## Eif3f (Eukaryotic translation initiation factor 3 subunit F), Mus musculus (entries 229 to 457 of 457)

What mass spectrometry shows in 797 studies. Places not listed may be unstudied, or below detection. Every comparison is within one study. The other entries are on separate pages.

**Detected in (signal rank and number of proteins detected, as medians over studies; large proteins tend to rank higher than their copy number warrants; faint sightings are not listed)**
bone marrow neutrophils [#1200 of 3700 (4 studies, 250 to 1700)]
triceps brachii muscle [#860 of 2000 (1 study)]
forebrain [#1700 of 7600 (1 study)]
retina [#1300 of 4500 (11 studies, middle half 1100 to 1600)]
right ventricle [#1400 of 4900 (3 studies, 900 to 1400)]
Pfa1 embryonic fibroblasts [#850 of 1900 (1 study)]
sciatic nerve [#1400 of 5500 (6 studies, 700 to 1900)]
liver endothelial cells [#1300 of 4100 (1 study)]
liver sinusoidal endothelial cells [#1600 of 6500 (1 study)]
kidney [#1400 of 5100 (25 studies, middle half 1200 to 1800)]
cerebellum [#1500 of 5700 (8 studies, middle half 1300 to 1700)]
tibialis anterior muscle [#990 of 2500 (2 studies, 960 to 1000)]
aorta [#1300 of 4000 (4 studies, 1200 to 1800)]
cecum [#1300 of 4200 (1 study)]
intestinal epithelial cells [#1700 of 7300 (1 study)]
oocytes and preimplantation embryos [#1000 of 2600 (1 study)]
hepatocellular carcinoma tumor [#670 of 1100 (1 study)]
LSK hematopoietic stem and progenitor cells [#800 of 1500 (1 study)]
cortical astrocytes [#1700 of 6500 (1 study)]
intestinal crypt (Paneth cell-enriched) [#650 of 1000 (1 study)]
bone marrow-derived dendritic cells [#1100 of 2900 (2 studies, 940 to 1300)]
nucleus pulposus [#1300 of 4300 (1 study)]
kidney (Mus musculus with Mouse kidney parvovirus) [#940 of 2100 (1 study)]
lung endothelial cells [#620 of 900 (1 study)]
neural retina [#1600 of 6200 (2 studies, 850 to 2400)]
quadriceps muscle [#1400 of 4700 (2 studies, 840 to 2000)]
intestine [#1800 of 7600 (3 studies, 1400 to 2500)]
oocytes [#1300 of 3600 (5 studies, 720 to 1500)]
lung tumor-derived cells [#900 of 1800 (1 study)]
hippocampal slice culture [#890 of 1800 (1 study)]
blood plasma [#1000 of 2400 (1 study)]
sperm [#1400 of 4600 (2 studies, 1200 to 1700)]
colon epithelium (Mus musculus with Citrobacter rodentium) [#1700 of 6300 (1 study)]
colon absorptive progenitor cells [#870 of 1600 (1 study)]
muscle [#1300 of 3500 (2 studies, 1100 to 1400)]
diaphragm [#1700 of 6100 (1 study)]
bone marrow-derived dendritic cells (Mus musculus with Murine coronavirus) [#1100 of 2600 (1 study)]
thoracic aorta [#1900 of 7900 (1 study)]
forebrain excitatory neurons [#1500 of 4700 (1 study)]
cardiomyocytes [#1600 of 5500 (3 studies, 800 to 2100)]
olfactory bulb [#1600 of 4800 (2 studies, 730 to 2400)]
MII oocytes [#1600 of 5200 (3 studies, 1500 to 1900)]
heart [#1400 of 3900 (31 studies, middle half 1200 to 1800)]
colon secretory progenitor cells [#760 of 1100 (1 study)]
suprachiasmatic nucleus [#880 of 1500 (1 study)]
cerebral microvessels [#1100 of 2300 (1 study)]
cecal submucosal edema [#1000 of 2100 (1 study)]
lung neutrophils [#1400 of 4000 (2 studies, 1200 to 1700)]
colon enterocytes [#890 of 1500 (1 study)]
cancer-associated fibroblasts [#1700 of 5500 (1 study)]
thalamus [#2200 of 8800 (1 study)]
dorsal root ganglion macrophages [#1000 of 1900 (1 study)]
MH22a cells [#1900 of 6300 (1 study)]
mesangial cells [#1400 of 3500 (1 study)]
skeletal muscle [#1400 of 3500 (14 studies, middle half 1300 to 1500)]
colon epithelial cells [#1600 of 4700 (5 studies, 500 to 3200)]
circle of Willis [#1500 of 4000 (1 study)]
brain [#1700 of 5200 (40 studies, middle half 1400 to 2400)]
small intestine epithelium [#1500 of 4200 (2 studies, 1300 to 1800)]
saliva [#1200 of 2700 (1 study)]
kidney tubules [#1900 of 6100 (2 studies, 1800 to 1900)]
late 2-cell embryo [#1700 of 5200 (2 studies, 1400 to 2100)]
RIL-175 cells [#1000 of 1900 (1 study)]
brain endothelial cells [#1600 of 4300 (5 studies, 940 to 1900)]
type II pneumocytes [#990 of 1600 (1 study)]
small intestine [#1900 of 6000 (2 studies, 1400 to 2400)]
corpus callosum [#1800 of 5100 (2 studies, 1100 to 2400)]
cerebral cortex [#1800 of 5000 (13 studies, middle half 970 to 1900)]
late 1-cell embryo [#1800 of 5200 (2 studies, 1400 to 2200)]
glomerulus [#1600 of 4200 (5 studies, 990 to 2500)]
hippocampus [#1700 of 4400 (38 studies, middle half 1400 to 1800)]
striatum [#1900 of 5700 (7 studies, 850 to 3100)]
synovial fluid cells [#1400 of 3100 (1 study)]
full-grown oocytes [#1500 of 3200 (2 studies, 1300 to 1600)]
induced regulatory T cells [#1600 of 3800 (1 study)]
heart left ventricle [#1700 of 4200 (5 studies, 1000 to 3500)]
right atrium [#1900 of 5500 (2 studies, 1500 to 2400)]
kidney cortex [#1100 of 1700 (1 study)]
mini-oocytes [#2000 of 6000 (1 study)]
blood basophils [#1600 of 3700 (1 study)]
dentate gyrus [#1600 of 3800 (2 studies, 1400 to 1900)]
cortex [#1600 of 3400 (4 studies, 1000 to 2300)]
hippocampal graft (Homo sapiens with Mus musculus) [#2400 of 7600 (1 study)]
cultured hippocampal neurons [#1900 of 4400 (1 study)]
left atrium [#2000 of 5300 (2 studies, 1500 to 2600)]
muscle-tendon junction [#1700 of 3400 (1 study)]
brainstem [#2000 of 5000 (2 studies, 2000 to 2100)]
glomerular endothelial cells [#1800 of 4000 (1 study)]
gastric epithelial cells [#1900 of 4400 (1 study)]
2-cell embryo [#1400 of 2200 (1 study)]
1-cell embryo [#1600 of 2500 (1 study)]
prefrontal cortex [#2400 of 5600 (4 studies, 1700 to 2700)]
pulmonary artery smooth muscle cells [#1500 of 2200 (1 study)]
cortical GFP-negative cells [#2000 of 3900 (2 studies, 1800 to 2300)]
cerebrospinal fluid [#1700 of 2800 (1 study)]
tendon [#2000 of 3600 (1 study)]
superior mesenteric artery [#1600 of 2400 (1 study)]
aortic root [#1700 of 2400 (1 study)]
spinal cord [#2000 of 3400 (4 studies, 1600 to 2100)]
frontal cortex [#2700 of 5400 (2 studies, 2400 to 2900)]
ventral tegmental area [#2100 of 3200 (1 study)]
blood myeloid cells [#3000 of 6000 (1 study)]

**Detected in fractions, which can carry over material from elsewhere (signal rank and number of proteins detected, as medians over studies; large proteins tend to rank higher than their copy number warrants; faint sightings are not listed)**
J774 macrophages, light membranes [#33 of 3100 (1 study)]
neocortex, 80S ribosomes [#95 of 2200 (1 study)]
cortical neurons, membranes [#140 of 1900 (1 study)]
neocortex, polysomes [#200 of 2000 (1 study)]
bone marrow, cytoplasm [#400 of 7300 (1 study)]
Engelbreth-Holm-Swarm sarcoma, extracellular matrix [#220 of 1600 (1 study)]
stem cells, chromatin [#360 of 4300 (1 study)]
embryonic stem cells, nucleus [#400 of 5400 (2 studies, 190 to 620)]
testis, 80S ribosomes [#220 of 1400 (1 study)]
MIN6 cells, extracellular vesicles [#190 of 1100 (1 study)]
brain endothelial cells, extracellular vesicles [#410 of 4900 (1 study)]
small intestinal epithelial cells, cytosol [#420 of 4900 (1 study)]
embryonic stem cells, ribosome pellet [#160 of 730 (1 study)]
embryonic stem cells, ribosome-associated proteins [#160 of 730 (1 study)]
embryonic stem cells, cytosol [#350 of 3300 (1 study)]
embryonic fibroblasts, chromatin gradient fraction 3 [#200 of 990 (1 study)]
liver, extracellular matrix [#340 of 2800 (1 study)]
C2C12 cells, cytoplasm [#540 of 6900 (1 study)]
embryonic fibroblasts, culture medium [#310 of 2300 (2 studies, 280 to 350)]
embryonic tissues, ribosomes [#160 of 570 (1 study)]
cortical neuron soma, soma [#550 of 5800 (1 study)]
pancreas, soluble fraction [#470 of 4000 (1 study)]
mesothelial cells, cytosol [#500 of 4200 (1 study)]
brain, nucleus [#470 of 3100 (1 study)]
SCLC cells, extracellular vesicles [#420 of 2300 (1 study)]
embryonic fibroblasts, membranes [#550 of 3700 (1 study)]
tail tendon, soluble fraction [#470 of 2600 (1 study)]
MH-S cells, extracellular vesicles [#620 of 4300 (1 study)]
liver, extracellular vesicles [#350 of 1400 (1 study)]
bone marrow neutrophils, neutrophil extracellular traps (Mus musculus with SFTS virus) [#620 of 4200 (1 study)]
macrophages, ribosomes [#370 of 1400 (1 study)]
T-cell blasts, exosomes [#570 of 3500 (1 study)]
iKras PDAC cells, OOPS organic phase [#520 of 2800 (1 study)]
bone marrow neutrophils, neutrophil extracellular traps [#680 of 4600 (1 study)]
hepatic stellate cells, cytosol [#570 of 3100 (1 study)]
GT1-7 cells, light organelle pellet [#620 of 3500 (1 study)]
cerebral cortex, cytosol [#950 of 8200 (1 study)]
cancer-associated fibroblasts, culture medium [#640 of 3400 (1 study)]
GT1-7 cells, mitochondria [#650 of 3400 (1 study)]
liver, membranes [#660 of 3500 (1 study)]
hippocampus, cytosol [#1000 of 7800 (1 study)]
embryonic fibroblasts, cytoplasm [#530 of 2000 (1 study)]
liver, cytoplasm [#980 of 6600 (1 study)]
pancreatic cancer cells, culture medium [#660 of 2800 (1 study)]
cortical cultures, culture medium (Mus musculus with Human alphaherpesvirus 1) [#630 of 2600 (1 study)]
liver, nuclear extract [#1000 of 6500 (1 study)]
kidney, nuclear extract [#1100 of 7200 (1 study)]
frontal cortex, synaptosomes [#730 of 3000 (1 study)]
embryonic stem cells, nuclear extract [#700 of 2700 (1 study)]
astrocytes, culture medium [#790 of 3400 (1 study)]
cortical cultures, culture medium [#720 of 2500 (1 study)]
lung, nuclear extract [#1300 of 7400 (1 study)]
9091 pancreatic cancer cells, culture medium [#770 of 2700 (1 study)]
small intestinal epithelial cells, membranes [#1200 of 6400 (1 study)]
epiblast stem cells, chromatin [#940 of 4000 (1 study)]
lung, extracellular vesicles [#890 of 3600 (1 study)]
liver, nucleus [#810 of 2800 (1 study)]
bone marrow, membranes [#1400 of 8500 (1 study)]
primary myoblasts, cytoplasm [#980 of 3800 (1 study)]
dermal microvascular endothelial cells, extracellular vesicles [#920 of 3300 (1 study)]
brain microvessels, microvascular fragments [#1600 of 9100 (1 study)]
retina, membranes [#1100 of 4200 (1 study)]
pluripotent stem cells, chromatin [#1300 of 5600 (1 study)]
mesothelial cells, membranes [#1400 of 6000 (1 study)]
gonadal white adipocytes, culture medium [#1600 of 6900 (1 study)]
C2C12 cells, nucleus [#1500 of 5800 (1 study)]
cerebral cortex, synaptosomes [#2400 of 8100 (1 study)]
hippocampus, synaptosomes [#2400 of 8100 (1 study)]

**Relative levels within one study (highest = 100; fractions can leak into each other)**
spleen 100, cerebellum 67, telencephalon 60, lung 58, down to heart 38
thymus 100, spleen 70, lung 29, kidney 4
blastocyst 100, morula 68, 8-cell embryo 53, MII oocytes 33, down to late 1-cell embryo 28
BV-2 cells 100, cultured microglia 41, microglia 29
liver 100, kidney 73, brain 57
bone marrow 100, spleen 90, stomach 89, gonadal adipose tissue 83, down to small intestine 26
paw skin 100, dorsal root ganglion 66, sciatic nerve 35, dorsal spinal cord 28
fractions of neural stem cells: cytosol 100, whole 55, nucleus 19
fractions of 4T1 cells: 2800 g pellet 100, large extracellular vesicles 52, small extracellular vesicles 35, blebbisomes 31, down to motile vesicles 2

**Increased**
mouse oocytes and preimplantation embryos; 8-cell embryo vs 4-cell embryo: 1.7-fold (n=3)
primary B cells from mouse lymph nodes, activated in culture; LPS + IL-4 stimulation vs naive: 2.1-fold (n=3)
primary B cells from mouse lymph nodes; activated vs naive: 2.9-fold (n=3)
CD19+ B cells sorted from lymph nodes of adult C57BL/6 mice; LPS and IL-4 (24 h) vs naive: 2-fold (n=3)
B cells purified from lymph nodes of adult C57BL/6 mice; anti-CD40 (40 h) vs naive: 1.8-fold (n=3)
B cells purified from lymph nodes of adult C57BL/6 mice; anti-CD40 + IL-4 (40 h) vs naive: 1.9-fold (n=3)
B cells purified from lymph nodes of adult C57BL/6 mice; anti-IgM (40 h) vs naive: 2.9-fold (n=3)
B cells purified from lymph nodes of adult C57BL/6 mice; anti-IgM + anti-CD40 (40 h) vs naive: 2.9-fold (n=3); this study has 2 more such comparisons
blastocysts from C57BL/6J female x PWK/PhJ male mice, cultured in vitro from 8-cell embryos vs full-grown oocytes of C57BL/6J female mice; blastocyst vs full-grown oocyte: 3.1-fold (n=2)
cerebellum of adult mice; insulin glargine vs vehicle, in Atm knockout: 1.6-fold (n=3)
medium conditioned for 24 h by gonadal white adipose tissue adipocytes from high-fat-diet-fed mice; medium from Atg7 knockout adipocytes vs medium from wild type adipocytes, both on high-fat diet: 1.8-fold (n=4)
heart of young mice; cardiac-specific Cox10 knockout vs wild type: 1.3-fold (n=5)
extracellular vesicles from J774 mouse macrophage cultures; Coxiella burnetii infection vs uninfected: 1.7-fold
mouse lung tumor-derived cells expressing Eml4-Alk variant 1; lorlatinib vs DMSO: 1.7-fold (n=4)
naive CD4+ T cells purified from spleens of mice; 24 h activation with anti-CD3/CD28 vs resting, young mice: 2.1-fold (n=3)
mouse NIH-3T3 fibroblasts; valinomycin vs vehicle: 2-fold (n=3)
primary hepatocytes isolated from liver of adult male C57BL/6NTac mice and 2D-cultured vs liver of adult male C57BL/6NTac mice; 24 h 2D culture of primary hepatocytes vs whole liver: 2.6-fold (n=8)
tears of adult female mice; corneal abrasion (18 h) vs basal, in Pax6+/+ mice: 1.6-fold (n=5)

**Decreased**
single pre-implantation mouse embryos; mTOR inhibitor (5 days) vs normal E4.5: 1.8-fold (n=4)
brain of C57BL/6J mice; 4 weeks vs 1 week of age: 1.8-fold (n=9)
mouse E14 embryonic stem cells; mTOR inhibitor (48 h) vs untreated: 1.7-fold (n=3)
SILAC heavy-labelled mouse MIN6 insulinoma cells; lean-mouse adipocyte EVs (ultracentrifugation) vs vehicle: 1.5-fold (n=4)
neocortex lysate of CD-1 mice; E15.5 vs E14: 1.5-fold (n=3)
sorted male germ cells from mouse testis; zygotene vs leptotene spermatocytes: 1.5-fold (n=3)
splenic B cells from adult C57BL/6J mice; fluvastatin pre-treatment vs none, both LPS + IL-4 in cholesterol-free medium: 1.5-fold (n=4)

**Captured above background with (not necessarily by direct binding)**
brain tissue of wild-type and R6/2 Huntington's disease model mice, co-immunoprecipitation; anti-RBM5 rabbit antibody pull-down vs no-antibody control, wild type: quantified only in WT RBM5 rabbit Ab (n=4)
immunoprecipitates from brain hemispheres of newborn (P0) mice; anti-MYT1L pull-down vs IgG control, in wild-type mice: 6.2-fold (n=3)
streptavidin pull-downs from mouse N2a cells stably expressing myc-APEX2-CCNF; APEX2-CCNF biotinylation with biotin-phenol vs without biotin-phenol: 2.2-fold (n=3)
nucleic acid affinity pull-downs from lysates of mouse RAW 264.7 macrophages; 5' cap0 ssRNA vs 5' hydroxyl ssRNA: 58-fold (n=4)
nucleic acid affinity pull-downs from lysates of mouse RAW 264.7 macrophages; 5' cap1 ssRNA vs 5' hydroxyl ssRNA: 23-fold (n=4)
nucleic acid affinity pull-downs from lysates of mouse RAW 264.7 macrophages; 5' cap0 dsRNA vs 5' hydroxyl dsRNA: quantified only in dsRNA-CAP0 (n=4)

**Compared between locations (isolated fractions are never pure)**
extracellular vesicles from mouse 4T1 breast cancer cells; MoVes vs small EVs: 10-fold lower (n=3)
extracellular vesicles from mouse 4T1 breast cancer cells; MoVes vs large EVs: 20-fold lower (n=3)
Mus musculus; dorsal spinal cord vs dorsal root ganglia: 2.3-fold lower (n=6)
Mus musculus; liver vs brain: 1.5-fold higher (n=2)
Mus musculus liver; pericentric heterochromatin vs whole nuclei, liver: 11-fold lower (n=3)
Mus musculus; liver vs brain: 1.8-fold higher (n=2)
Mus musculus; lung vs kidney: 6.7-fold higher (n=3)
Mus musculus nuclear extract; lung vs liver, ZT7: 2.4-fold lower (n=3)
Mus musculus; mesangial cells vs endothelial cells: 1.6-fold higher (n=5)
mouse neural stem cells; nucleus vs whole cell input: 2.9-fold lower (n=4)
mouse neural stem cells; nucleus vs cytosol: 5.3-fold lower (n=4)
Mus musculus; outer nuclear layer vs photoreceptor segments, in control mice: 3.4-fold lower (n=6)
Mus musculus; epithelial cell-enriched fraction vs whole jejunum tissue: 1.7-fold lower (n=9)
Mus musculus T-cell blasts; TIS vs parental cell lysate: 3.3-fold lower (n=3)
Mus musculus T-cell blasts; exosomes vs parental cell lysate: 4.6-fold lower (n=3)
Mus musculus T-cell blasts; TIS vs parental cell lysate: 5.8-fold lower (n=3)

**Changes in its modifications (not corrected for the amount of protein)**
S262 phosphorylation (Q9DCH4): mouse Ba/F3 pro-B cells expressing JAK2; EPO vs untreated, wild-type JAK2: 2.1-fold higher (n=4)
S262 phosphorylation (Q9DCH4): mouse Ba/F3 pro-B cells expressing JAK2 V617F; Ybx1 shRNA knockdown vs non-targeting shRNA: 5.1-fold lower (n=4)
S262 phosphorylation (Q9DCH4): mouse NMuMG mammary epithelial cells stably expressing the indicated construct; Fgfr2 lacking exon 18 overexpression vs GFP: 1.7-fold lower (n=4)